## CRAT, Carnitine O-acetyltransferase in Sus scrofa [A0A286ZRC3]

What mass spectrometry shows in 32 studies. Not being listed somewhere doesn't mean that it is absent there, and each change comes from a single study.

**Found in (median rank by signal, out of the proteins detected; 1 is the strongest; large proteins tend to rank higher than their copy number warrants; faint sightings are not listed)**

- right ventricle: #220 of 5000 (1 study)
- fermented sausage (Sus scrofa with Lactococcus lactis): #140 of 1900 (1 study)
- left ventricle: #230 of 5000 (1 study)
- left atrium: #250 of 5200 (1 study)
- anterior pituitary cells: #290 of 6400 (1 study)
- right atrium: #270 of 5200 (1 study)
- kidney: #340 of 3300 (1 study)
- heart left ventricle: #300 of 2400 (2 studies, 250 to 340)
- heart: #320 of 2400 (1 study)
- skeletal muscle: #310 of 1900 (2 studies, 270 to 340)
- stomach pylorus: #450 of 3000 (1 study)
- bladder urothelium: #220 of 490 (1 study)
- longissimus dorsi muscle: #730 of 5100 (1 study)
- liver: #660 of 3700 (2 studies, 520 to 800)
- airway leukocytes: #570 of 2400 (1 study)
- granulosa cells: #730 of 3700 (2 studies, 680 to 770)
- IPEC-J2 cells (Sus scrofa with Salmonella enterica): #590 of 2100 (1 study)
- pituitary gland: #1100 of 6400 (1 study)
- caudate nucleus: #960 of 5100 (1 study)
- IPEC-J2 cells: #610 of 2000 (1 study)
- stomach fundus: #700 of 2400 (1 study)
- duodenum: #870 of 3500 (1 study)
- glomerulus: #540 of 1400 (1 study)
- jejunum: #870 of 3500 (1 study)
- cerebral cortex: #1100 of 4600 (1 study)
- distal colon: #950 of 3200 (1 study)
- sperm: #760 of 1500 (2 studies, 440 to 1100)
- pancreatic ductal organoids: #1800 of 8300 (1 study)
- pancreas: #1600 of 6500 (2 studies, 1200 to 2000)
- oocytes: #900 of 1700 (1 study)
- cecum: #1300 of 3500 (1 study)
- sperm: #900 of 1700 (1 study)
- ileum: #1300 of 3300 (1 study)
- proximal colon: #1600 of 3500 (1 study)
- lung: #2700 of 6100 (1 study)
- peripheral blood mononuclear cells: #1900 of 2800 (1 study)
- lung: #2600 of 4600 (1 study)

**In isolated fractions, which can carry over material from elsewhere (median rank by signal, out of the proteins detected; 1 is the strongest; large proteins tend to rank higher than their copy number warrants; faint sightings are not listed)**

- liver, microsomes: #320 of 1600 (1 study)

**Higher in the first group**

- 6 months vs 0 months old, large-body Lijiang pigs, in longissimus dorsi muscle of large-body Lijiang pigs: 2.2-fold (n=3)
- 6 months vs 0 months old, small-body Lijiang pigs, in longissimus dorsi muscle of small-body Lijiang pigs: 1.5-fold (n=3)

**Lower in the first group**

- 240 days vs 60 days of age, in backfat of Ningxiang barrow pigs: 1.6-fold (n=3)
- 360 days vs 60 days of age, in backfat of Ningxiang barrow pigs: 1.7-fold (n=3)
- Duchenne muscular dystrophy model (DMD exon 52 deletion) vs wild type, in skeletal muscle (tibialis cranialis) of 3.5-month-old pigs: 2.2-fold (n=3)